# MT-CO1 Cytochrome c oxidase subunit 1 in Homo sapiens (entries 1 to 185 of 371)

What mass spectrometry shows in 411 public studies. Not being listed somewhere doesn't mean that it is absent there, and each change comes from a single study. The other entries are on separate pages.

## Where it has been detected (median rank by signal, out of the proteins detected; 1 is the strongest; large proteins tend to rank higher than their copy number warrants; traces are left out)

interventricular septum  #250 of 5400 (1 study)
right ventricle myocardium  #230 of 2600 (1 study)
right atrial appendage  #340 of 3900 (1 study)
left ventricle myocardium  #330 of 2700 (2 studies, 220 to 440)
left ventricle  #500 of 6200 (3 studies, 480 to 500)
jejunal enterocytes  #550 of 6200 (1 study)
OCI-AML3 cells  #450 of 4100 (1 study)
anterior lens capsule  #550 of 5500 (1 study)
amniotic fluid cells  #390 of 2700 (1 study)
BE(2)-C cells  #750 of 7400 (1 study)
patient-derived tumoroids  #770 of 6600 (1 study)
cytotrophoblast progenitor cells  #530 of 2900 (1 study)
peripheral blood AML blasts  #800 of 5500 (1 study)
type 1 skeletal muscle fibers  #480 of 1900 (1 study)
hippocampal graft (Homo sapiens with Mus musculus)  #970 of 7600 (1 study)
soleus muscle  #760 of 4700 (2 studies, 260 to 1300)
heart  #740 of 4300 (2 studies, 430 to 1100)
Ishikawa cells  #710 of 3900 (1 study)
cultured adipocytes  #890 of 6000 (1 study)
Huh7 cells (Homo sapiens with Dengue virus)  #490 of 1800 (1 study)
PSN1 cells  #1100 of 8900 (1 study)
skeletal muscle  #580 of 2400 (13 studies, middle half 410 to 910)
skeletal muscle fibers  #530 of 2000 (7 studies, 180 to 1200)
jejunal mucosa  #980 of 6400 (1 study)
liver sinusoidal endothelial cells  #1000 of 6800 (1 study)
type 2 skeletal muscle fibers  #560 of 1900 (1 study)
peripheral blood leukemia cells  #1000 of 5600 (3 studies, 840 to 1600)
kidney endothelial cells  #1200 of 8500 (1 study)
intestinal epithelial cell monolayers  #1000 of 5500 (1 study)
pancreatic islets  #1100 of 6900 (1 study)
CD8+ T cell clones  #740 of 2800 (1 study)
AMO-1 cells  #1000 of 5300 (1 study)
Huh7 cells (Homo sapiens with Poliovirus)  #610 of 1800 (1 study)
temporal cortex  #1000 of 4800 (2 studies, 760 to 1300)
Huh7 cells (Homo sapiens with Zika virus)  #640 of 1800 (1 study)
adrenal medulla  #760 of 2400 (1 study)
Calu-3 cells (Homo sapiens with Severe acute respiratory syndrome coronavirus 2)  #1200 of 5800 (2 studies, 470 to 1900)
hepatic stellate cells  #1300 of 6400 (1 study)
colon goblet cells  #1300 of 6800 (1 study)
MCF10A cells  #1300 of 6800 (4 studies, 820 to 3700)
lung endothelial cells  #1500 of 8500 (1 study)
HepaRG cells  #760 of 2200 (2 studies, 460 to 1100)
brain endothelial cells  #1500 of 8500 (1 study)
myotubes  #1100 of 4800 (1 study)
cardiac endothelial cells  #1500 of 8400 (1 study)
liver endothelial cells  #1500 of 8400 (1 study)
myocardium  #880 of 2800 (1 study)
monocytes (Homo sapiens with Zika virus)  #890 of 2800 (1 study)
T-REx-293 cells  #1700 of 8900 (1 study)
H441 cells  #1500 of 7600 (1 study)
A549-ACE2 cells (Homo sapiens with Severe acute respiratory syndrome coronavirus 2)  #1300 of 5400 (2 studies, 1200 to 1400)
paraganglioma  #1000 of 3500 (1 study)
transplanted colon organoids  #1200 of 4700 (1 study)
exocrine pancreas  #1500 of 6700 (1 study)
subcutaneous adipose tissue  #1100 of 3900 (1 study)
IMR-90 cells  #1600 of 7500 (1 study)
A549-ACE2 cells (Homo sapiens with Severe acute respiratory syndrome-related coronavirus)  #1400 of 5700 (1 study)
AML blasts  #1300 of 5000 (1 study)
CuFi-5 cells  #1100 of 3700 (1 study)
heart left ventricle  #1600 of 6800 (2 studies, 930 to 2200)
colorectal tumor  #1900 of 10000 (1 study)
A549-ACE2 cells  #1400 of 5400 (2 studies, 1400 to 1500)
bile duct  #1300 of 4600 (1 study)
blood outgrowth endothelial cells  #1800 of 8300 (1 study)
H1299 cells  #1700 of 7500 (2 studies, 630 to 2800)
stem cell-derived cardiomyocyte aggregates  #1300 of 4000 (1 study)
aortic endothelial cells  #1900 of 8600 (1 study)
MEG-01 cells  #1700 of 7300 (2 studies, 1600 to 1900)
THP-1 macrophages  #1500 of 5500 (3 studies, 1400 to 3400)
HFF-1 cells  #1500 of 5400 (3 studies, 1400 to 3300)
hepatocytes  #1400 of 4500 (5 studies, 480 to 2900)
granulosa cells  #1500 of 4600 (1 study)
pancreatic duct-like organoids  #1400 of 4200 (1 study)
hepatocyte spheroids  #1300 of 3400 (2 studies, 1200 to 1300)
substantia nigra  #1600 of 5000 (2 studies, 1500 to 1700)
pluripotent stem cells  #1700 of 5600 (1 study)
KM12 cells  #1800 of 6700 (1 study)
JHOC-5 cells  #1900 of 6900 (2 studies, 1600 to 2100)
Huh7 cells  #1900 of 7300 (6 studies, 490 to 3100)
enteroids  #1800 of 6300 (1 study)
KURAMOCHI cells  #1700 of 5100 (1 study)
CD34+ bone marrow cells  #1500 of 4100 (1 study)
iPSC-derived cortical neurons  #1600 of 4600 (1 study)
intracellular in epithelial cells (Pseudomonas aeruginosa with Homo sapiens)  #1600 of 4200 (1 study)
T-47D cells  #1600 of 4500 (2 studies, 1500 to 1700)
SK-HEP-1 cells  #1400 of 3600 (1 study)
Merkel cell carcinoma xenograft tumor (Homo sapiens with Mus musculus)  #2500 of 11000 (1 study)
U251 cells  #2000 of 6600 (2 studies, 1400 to 2600)
OMM2.3 cells  #1400 of 3300 (1 study)
HAP1 cells  #2000 of 6300 (3 studies, 1500 to 5800)
BeWo b30 cells  #1600 of 4000 (1 study)
high-grade glioma  #1700 of 4600 (1 study)
SW620 cells  #2100 of 6500 (1 study)
glioblastoma stem cells  #1500 of 3400 (1 study)
THP-1 cells  #2000 of 6000 (5 studies, 1100 to 3500)
OVSAHO cells  #1800 of 5000 (1 study)
liver metastasis  #2200 of 7000 (1 study)
Huh7 xenograft tumor (Homo sapiens with Mus musculus)  #1700 of 4400 (1 study)
kidney  #1600 of 3600 (4 studies, 910 to 2300)
NUGC-4 cells  #1300 of 2300 (1 study)
iPSC-derived neurons  #2300 of 7500 (4 studies, 1300 to 3400)
SD-1 cells  #2100 of 5700 (1 study)
sperm  #1300 of 2300 (3 studies, 1100 to 1400)
kidney cortex  #1900 of 4600 (2 studies, 1800 to 2000)
iPSC-derived microglia  #2300 of 6700 (2 studies, 1300 to 3300)
colon organoids  #2400 of 7500 (1 study)
CaOV3 cells  #2000 of 5000 (1 study)
kidney organoids  #1800 of 4200 (1 study)
SK-OV-3 cells  #2000 of 4900 (1 study)
cardiac organoids  #1800 of 3900 (1 study)
PC-3 cells  #2400 of 7200 (4 studies, 1600 to 3900)
MO3.13 cells  #1600 of 3100 (1 study)
HepG2 cells  #2400 of 7200 (11 studies, middle half 1900 to 3200)
iPSC-derived cardiomyocytes  #2200 of 6100 (6 studies, 160 to 5300)
muscle-tendon tissue  #1600 of 3000 (1 study)
MUTZ-3 cells  #1900 of 4200 (1 study)
dentate gyrus  #2000 of 4900 (1 study)
primary hepatocytes  #1800 of 3700 (2 studies, 780 to 2800)
ovarian tumor  #2600 of 7700 (2 studies, 1600 to 3500)
liver  #2100 of 4900 (15 studies, middle half 1300 to 2500)
H4 cells  #2100 of 5100 (1 study)
mesenchymal stem cells  #1700 of 3000 (2 studies, 990 to 2300)
ES-2 cells  #2100 of 4800 (1 study)
HL-60 cells  #2300 of 5700 (1 study)
glioblastoma  #2400 of 6400 (3 studies, 1700 to 2700)
brain  #2200 of 5100 (3 studies, 2100 to 3700)
kidney tubulointerstitium  #2500 of 6800 (1 study)
HCT116 cells  #2400 of 6500 (10 studies, middle half 2100 to 4200)
LNCaP cells  #2400 of 6400 (2 studies, 1700 to 3100)
PeTa cells  #1800 of 3700 (1 study)
dermal fibroblasts  #2100 of 4700 (2 studies, 760 to 3400)
HEK293 cells  #2500 of 6500 (20 studies, middle half 1600 to 2900)
AML cells  #2300 of 5400 (2 studies, 2000 to 2500)
22Rv1 cells  #2400 of 5900 (2 studies, 2100 to 2700)
bronchoalveolar lavage fluid  #2100 of 4600 (1 study)
C-28/I2 cells  #1900 of 3800 (1 study)
microglia  #2700 of 7200 (1 study)
HUVEC  #2900 of 8500 (3 studies, 2000 to 3800)
cancer-associated fibroblasts  #2500 of 6400 (1 study)
astrocytes (Homo sapiens with Human immunodeficiency virus 1 with Severe acute respiratory syndrome coronavirus 2)  #2400 of 5600 (1 study)
IGROV1 cells  #2300 of 5200 (1 study)
MV4-11 cells  #2600 of 6300 (4 studies, 1700 to 3400)
OV231 cells  #2700 of 7200 (1 study)
U2OS cells  #2300 of 5000 (5 studies, 680 to 3100)
prostate cancer cells  #3000 of 8400 (2 studies, 2300 to 3700)
A549 cells  #2900 of 7700 (6 studies, 560 to 3700)
astrocytes (Homo sapiens with Severe acute respiratory syndrome coronavirus 2)  #2400 of 5600 (1 study)
MelJuso cells  #1900 of 3400 (1 study)
SH-SY5Y cells  #2800 of 7500 (4 studies, 2500 to 3700)
acute myeloid leukemia cells  #2200 of 4300 (1 study)
jejunal enteroids  #2700 of 6700 (1 study)
MKN45 cells  #1600 of 2400 (1 study)
SK-BR-3 cells  #1900 of 3200 (1 study)
astrocytes  #2500 of 5600 (1 study)
Panc-1 cells  #2600 of 5900 (2 studies, 2600 to 2700)
VCaP cells  #2900 of 7100 (1 study)
NIH:OVCAR-3 cells  #2400 of 4900 (1 study)
HMy2.C1R cells  #3000 of 7700 (1 study)
hippocampus  #1900 of 3000 (2 studies, 1300 to 2600)
umbilical vein endothelial cells  #2600 of 5600 (2 studies, 1700 to 3500)
iPSC-derived astrocytes  #2900 of 6900 (2 studies, 2500 to 3300)
prostate cancer organoids  #3000 of 7100 (1 study)
metastatic pancreatic ductal adenocarcinoma tumor  #3000 of 7000 (1 study)
HEK293T cells  #2800 of 6000 (14 studies, middle half 2000 to 3200)
HFF-1 cells (Homo sapiens with Human betaherpesvirus 5)  #2500 of 5100 (1 study)
pericytes  #2900 of 6500 (1 study)
KG-1a cells  #2800 of 6000 (1 study)
A549 cells (Homo sapiens with Influenza A virus)  #2700 of 5600 (1 study)
cerebral organoids  #3100 of 7200 (2 studies, 3000 to 3200)
EOL-1 cells  #2800 of 5900 (1 study)
HEL92.1.7 cells  #2800 of 5800 (1 study)
NB4 cells  #2600 of 4900 (2 studies, 1900 to 3200)
foreskin fibroblasts  #2000 of 3000 (1 study)
OMM2.5 cells  #2100 of 3400 (1 study)
Huh7 cells (Homo sapiens with Severe acute respiratory syndrome coronavirus 2)  #3200 of 7600 (1 study)
cultured cancer cells  #3400 of 8300 (1 study)
HaCaT cells  #3500 of 9000 (2 studies, 3000 to 4000)
pancreatic tumor  #3200 of 7600 (1 study)
cancer cell lines  #3000 of 6600 (1 study)
MOLM-13 cells  #3300 of 7600 (2 studies, 3200 to 3300)
HT-29 cells  #3400 of 8300 (4 studies, 700 to 4900)
iPSC-derived endothelial cells  #3100 of 6700 (1 study)
N/TERT keratinocytes  #2600 of 4700 (1 study)
colorectal cancer organoids  #3000 of 6400 (1 study)
iPSC-derived cardiac cells  #3200 of 6800 (1 study)